# asnB (asparagine synthase (glutamine-hydrolyzing)) in Mycolicibacterium smegmatis

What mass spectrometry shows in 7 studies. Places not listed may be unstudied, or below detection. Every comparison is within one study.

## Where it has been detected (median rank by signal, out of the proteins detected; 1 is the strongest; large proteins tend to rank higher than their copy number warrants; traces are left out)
cultured cells — no. 670 of 3200 (6 studies, 480 to 1200)

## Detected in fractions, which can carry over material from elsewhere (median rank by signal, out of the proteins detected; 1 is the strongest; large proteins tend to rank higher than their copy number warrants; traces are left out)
cultured cells, soluble fraction — no. 280 of 1600 (1 study)
cultured cells, ribosomes — no. 740 of 3100 (1 study)